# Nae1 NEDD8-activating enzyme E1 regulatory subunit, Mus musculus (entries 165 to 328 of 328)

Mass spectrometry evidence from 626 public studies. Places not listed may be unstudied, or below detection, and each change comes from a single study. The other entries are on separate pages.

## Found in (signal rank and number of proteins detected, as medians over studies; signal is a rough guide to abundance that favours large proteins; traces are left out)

T cells | no. 2100 of 6100 (3 studies, 1800 to 2300)
cardiomyocytes | no. 2100 of 5800 (2 studies, 1400 to 2700)
Ba/F3 cells | no. 1900 of 4900 (3 studies, 1800 to 2300)
lung neutrophils | no. 1800 of 4200 (1 study)
1-cell embryo | no. 1400 of 2500 (1 study)
preCFU-E bone marrow progenitors | no. 1800 of 4400 (1 study)
RIL-175 cells | no. 1200 of 1900 (1 study)
2-cell embryo | no. 1300 of 2200 (1 study)
heart | no. 1800 of 4200 (25 studies, middle half 1500 to 2000)
activated splenocytes | no. 2000 of 5000 (1 study)
lens | no. 1500 of 3100 (2 studies, 1500 to 1600)
pancreatic cancer organoids | no. 2000 of 5100 (1 study)
Th17 cells | no. 1600 of 3100 (1 study)
cortico-hippocampal neurons | no. 1700 of 3800 (1 study)
embryo | no. 2000 of 5400 (2 studies, 1600 to 2500)
stomach | no. 2500 of 7700 (3 studies, 2400 to 3100)
Pfa1 cells | no. 1800 of 4100 (1 study)
preMegE bone marrow progenitors | no. 1800 of 4200 (1 study)
liver sinusoidal endothelial cells | no. 2300 of 6500 (1 study)
aortic arch | no. 1200 of 1700 (1 study)
oocytes and preimplantation embryos | no. 1500 of 2600 (1 study)
RAW264.7 cells (Mus musculus with Streptococcus suis) | no. 1500 of 2800 (1 study)
bone marrow-derived macrophages | no. 2300 of 6200 (8 studies, middle half 1900 to 2500)
LLC cells | no. 2100 of 5500 (1 study)
kidney | no. 2200 of 5700 (19 studies, middle half 1900 to 2400)
B cells | no. 2300 of 6000 (3 studies, 2100 to 2600)
peritoneal mast cells | no. 2000 of 4700 (1 study)
macrophages | no. 2200 of 5500 (2 studies, 1500 to 2800)
medial prefrontal cortex | no. 1400 of 2400 (1 study)
intestinal organoids | no. 2100 of 5300 (2 studies, 2100 to 2200)
J774A.1 cells | no. 2300 of 5900 (1 study)
spleen T cells | no. 1700 of 3300 (1 study)
pancreas | no. 2600 of 7400 (2 studies, 2100 to 3000)
inhibitory forebrain neurons | no. 1800 of 3800 (1 study)
tibialis anterior muscle | no. 1500 of 2400 (2 studies, 1300 to 1600)
intestine | no. 2600 of 7600 (3 studies, 2000 to 4400)
motor cortex | no. 1400 of 2100 (1 study)
lymph node T cells | no. 2500 of 7000 (1 study)
GT1-7 cells | no. 1900 of 3700 (1 study)
visceral adipose tissue | no. 2400 of 6300 (2 studies)
3T3-L1 adipocytes | no. 1700 of 3000 (1 study)
muscle | no. 1800 of 3500 (1 study)
cortical thymic epithelial cells | no. 1700 of 2900 (1 study)
kidney tubules | no. 2400 of 6100 (2 studies, 2200 to 2600)
bone marrow pro/pre-B cells | no. 2000 of 4200 (1 study)
T-cell blasts | no. 2000 of 4100 (1 study)
gonadal white adipocytes | no. 2700 of 7600 (1 study)
pancreatic cancer cells | no. 2600 of 7100 (1 study)
CT26 cells | no. 1400 of 2100 (1 study)
cerebrospinal fluid | no. 1700 of 2800 (1 study)
forepaw | no. 1900 of 3500 (1 study)
activated T cells | no. 1500 of 2300 (1 study)
brown adipose tissue | no. 2200 of 4700 (8 studies, middle half 2100 to 2500)
blood basophils | no. 1900 of 3700 (1 study)
lung tumor | no. 2300 of 5000 (2 studies, 1400 to 3100)
spinal cord stem cell cultures | no. 2200 of 4900 (1 study)
full-grown oocytes | no. 2000 of 3800 (2 studies, 1500 to 2400)
alveolar macrophages | no. 2000 of 4000 (1 study)
Pfa1 embryonic fibroblasts | no. 1700 of 2800 (1 study)
liver | no. 2400 of 5300 (65 studies, middle half 2000 to 2800)
gonadal adipose tissue | no. 2600 of 6400 (1 study)
immortalized bone marrow-derived macrophages | no. 2400 of 5100 (3 studies, 2200 to 2500)
skin fibroblasts | no. 2500 of 5400 (1 study)
γδT17 cells | no. 2600 of 6100 (1 study)
hippocampal neurons | no. 2900 of 7300 (2 studies, 2100 to 3600)
aorta | no. 2100 of 4000 (4 studies, 1300 to 2300)
KP-1 cells | no. 2100 of 3600 (1 study)
cecum | no. 2200 of 4200 (1 study)
distal colon | no. 2700 of 6000 (1 study)
bone marrow neutrophils | no. 2200 of 4100 (2 studies, 1700 to 2800)
epididymal white adipose tissue | no. 2600 of 5500 (4 studies, 2000 to 3400)
dentate gyrus | no. 2400 of 4700 (1 study)
mast cells | no. 2800 of 6600 (1 study)
splenic red pulp macrophages | no. 2800 of 6400 (1 study)
ileum | no. 2800 of 6100 (1 study)
subcutaneous white adipose tissue | no. 2800 of 6100 (3 studies, 2100 to 3000)
Hoxb8 progenitor cells | no. 2500 of 4800 (1 study)
submandibular gland | no. 2200 of 3900 (1 study)
immortalized macrophages | no. 2500 of 4900 (1 study)
peritoneal exudate cells | no. 2500 of 4700 (1 study)
bone marrow inflammatory monocytes | no. 3000 of 6700 (1 study)
activated CD4+ T cells | no. 2500 of 4600 (2 studies, 1800 to 3100)
large intestine | no. 3100 of 7300 (1 study)
AML cells | no. 2800 of 5600 (1 study)
proximal colon | no. 2900 of 5900 (1 study)
hematopoietic progenitor cells | no. 3000 of 6600 (1 study)
bone marrow | no. 3300 of 7600 (2 studies)
pancreatic epithelial cells | no. 2800 of 5400 (1 study)
C2C12 myotubes | no. 2300 of 3700 (4 studies, 1500 to 3200)
RAW264.7 cells | no. 2800 of 5300 (3 studies, 2300 to 2900)
brain endothelial cells | no. 2500 of 4300 (5 studies, 2000 to 2900)
preosteoclasts | no. 2900 of 5600 (1 study)
cultured hippocampal neurons | no. 2600 of 4400 (1 study)
glomerulus | no. 3100 of 6100 (3 studies, 1700 to 3100)
sublingual gland | no. 2500 of 3900 (1 study)
small intestine epithelium | no. 2900 of 4900 (1 study)
gastric epithelial cells | no. 2900 of 4400 (1 study)
mini-oocytes | no. 3700 of 6000 (1 study)
intestinal epithelial cells | no. 4200 of 7300 (1 study)
forearm bone | no. 4200 of 6400 (1 study)
pelvis | no. 4200 of 6100 (1 study)
femur | no. 4300 of 6200 (1 study)

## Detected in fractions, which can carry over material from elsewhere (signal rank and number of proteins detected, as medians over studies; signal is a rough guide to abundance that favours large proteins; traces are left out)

embryonic fibroblasts, cytoplasm | no. 390 of 2000 (1 study)
cerebral cortex, cytosol | no. 860 of 8200 (1 study)
retina outer nuclear layer, outer nuclear layer | no. 550 of 3200 (1 study)
hippocampus, cytosol | no. 880 of 7800 (1 study)
retina photoreceptor segments, photoreceptor segments | no. 740 of 3000 (1 study)
C2C12 cells, cytoplasm | no. 1200 of 6900 (1 study)
brain microvessels, microvascular fragments | no. 1400 of 9100 (1 study)
primary myoblasts, cytoplasm | no. 940 of 3800 (1 study)
bone marrow neutrophils, neutrophil extracellular traps (Mus musculus with SFTS virus) | no. 1000 of 4200 (1 study)
stem cells, chromatin | no. 1100 of 4300 (1 study)
brain, extracellular vesicles | no. 1100 of 3700 (1 study)
embryonic fibroblasts, membranes | no. 1100 of 3700 (1 study)
gastrocnemius muscle, soluble fraction | no. 1300 of 4300 (1 study)
cortical neuron neurites, neurites | no. 1300 of 4500 (1 study)
cortical neuron soma, soma | no. 1500 of 5800 (1 study)
bone marrow, cytoplasm | no. 1800 of 7300 (1 study)
cerebral cortex, synaptosomes | no. 1900 of 8100 (1 study)
liver, cytoplasm | no. 1800 of 6600 (1 study)
hippocampus, synaptosomes | no. 2300 of 8100 (1 study)
cerebral cortex, synaptoneurosomes | no. 2400 of 8600 (1 study)

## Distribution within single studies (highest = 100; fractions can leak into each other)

brain 100, liver 58, kidney 53
brain 100, skeletal muscle 82, heart 75, small intestine 55, down to liver 27
fractions of neural stem cells: cytosol 100, whole 43, nucleus 4
fractions of 4T1 cells: large extracellular vesicles 100, 2800 g pellet 80, small extracellular vesicles 62, blebbisomes 53, down to motile vesicles 33

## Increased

Lactobacillus reuteri lysate vs untreated, day 8 of differentiation [3T3-L1 adipocytes differentiated in culture]: 1.5-fold (n=4)
trametinib plus nintedanib (3 days) vs untreated [secreted proteins in concentrated culture supernatant of mouse 9091 pancreatic cancer cells]: 2.3-fold (n=3)
trametinib plus nintedanib (7 days) vs untreated [secreted proteins in concentrated culture supernatant of mouse 9091 pancreatic cancer cells]: 1.9-fold (n=3)
mTOR inhibitor (5 days) vs normal E4.5 [single pre-implantation mouse embryos]: 1.9-fold (n=4)
Pam3CSK4 priming then transfected Kdo2-lipid A vs untreated [immortalized bone-marrow-derived macrophages from mice]: 1.5-fold (n=3)
hepatocyte-specific Atg7 knockout vs control [cytoplasmic fraction of livers from 3-month-old C57BL/6 mice]: 1.9-fold
Neisseria OMVs (50 µg/mL, 24 h) vs PBS [mouse macrophages in culture]: 1.6-fold (n=3)
Ndufs4 knockout vs non-targeting control [allograft tumors of mouse melanoma cells grown in C57BL/6 mice]: 1.6-fold (n=4)
postnatal day 15 vs day 10 [oocytes isolated from mouse ovaries]: 1.8-fold (n=6)

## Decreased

low-quality vs standard-quality feeder layer, medium at 16 h [conditioned medium of lethally irradiated mouse 3T3-J2 fibroblast feeder cells]: 1.7-fold (n=3)
wild-type C. rodentium-attached cells (6 dpi) vs uninfected [EpCAM+ colonic epithelial cells sorted from distal colon of C57BL/6 mice]: 1.9-fold (n=3)
CRM12 C. rodentium-attached cells (6 dpi) vs uninfected [EpCAM+ colonic epithelial cells sorted from distal colon of C57BL/6 mice]: 2.2-fold (n=3)
CYLD-deficient vs wild-type, day 3 of reprogramming [mouse embryonic fibroblasts and early iPSC colonies during reprogramming with Yamanaka factors]: 1.7-fold (n=3)
CYLD-deficient vs wild-type, day 4 of reprogramming [mouse embryonic fibroblasts and early iPSC colonies during reprogramming with Yamanaka factors]: 1.7-fold (n=3)
wild-type Citrobacter rodentium infection vs uninfected [intestinal epithelial cells isolated from the colon of mice]: 1.4-fold (n=2)
SEKI melanoma xenograft cachexia vs tumour-free controls, females [liver of BALB/c nude mice]: 1.4-fold (n=2)
p62 S351A knock-in vs p62 wild type, both with hepatocyte Atg7 knockout [cytoplasmic fraction of livers from 3-month-old C57BL/6 mice]: 1.7-fold
p62 T352A knock-in vs p62 wild type, both with hepatocyte Atg7 knockout [cytoplasmic fraction of livers from 3-month-old C57BL/6 mice]: 1.7-fold
osmotic stress (sucrose 450 mosm/L, 24 h) vs control medium, both mock transfected [mouse embryonic fibroblast (MEF) cells]: 2.3-fold (n=5)
osmotic stress (sucrose 450 mosm/L, 24 h) vs control medium, both Bpgm knockdown [mouse embryonic fibroblast (MEF) cells]: 1.7-fold (n=5)
4F mini-oocytes (day 21) vs in vivo fully grown oocytes [oocyte-like cells (mini-oocytes) induced in culture from mouse embryonic stem cells vs fully grown oocytes collected from ovaries of mice]: 2.4-fold (n=3)
smooth muscle-specific LRP1 knockout vs wild type [superior mesenteric artery of 14-week-old mice]: 1.8-fold (n=4)

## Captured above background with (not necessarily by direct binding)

10 µM sterculic acid vs vehicle, both after 100 ng/mL LPS for 24 h [streptavidin pull-downs of biotin-tetrazine clicked proteins from mouse DC2.4 dendritic cells]: 2.6-fold (n=3)
Advillin-Cre TurboID vs Cre-negative control, both given biotin water [streptavidin pull-downs from L3-L5 dorsal root ganglia of adult mice fed biotin water]: quantified only in TurboID neurons (n=8)
cilia-targeted BioID2 vs BioID2 alone, both wild type [streptavidin pull-downs from biotin-labelled mouse IMCD3 cells]: 2.8-fold (n=6, technical repeats)

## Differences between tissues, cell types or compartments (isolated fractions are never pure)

MoVes vs small EVs [extracellular vesicles from mouse 4T1 breast cancer cells]: 1.6-fold lower (n=3)
MoVes vs large EVs [extracellular vesicles from mouse 4T1 breast cancer cells]: 3.4-fold lower (n=3)
brain capillary fraction vs whole brain lysate [Mus musculus]: 2-fold lower (n=4)
isolated brain endothelial cells vs full brain tissue [Mus musculus]: 1.7-fold lower (n=4)
distal vs proximal colon epithelium [Mus musculus]: 1.6-fold higher (n=4)
kidney vs brain [Mus musculus]: 1.9-fold lower (n=2)
kidney vs brain [Mus musculus]: 1.6-fold lower (n=2)
kidney vs liver, ZT7 [Mus musculus nuclear extract]: 1.9-fold higher (n=3)
liver vs brain [Mus musculus]: 1.7-fold lower (n=2)
lung vs liver, ZT7 [Mus musculus nuclear extract]: 4.7-fold higher (n=3)
nucleus vs whole cell input [mouse neural stem cells]: 10-fold lower (n=4)
nucleus vs cytosol [mouse neural stem cells]: 24-fold lower (n=4)
sorted mast cells vs total peritoneal exudate cells [Mus musculus]: 1.8-fold higher (n=6)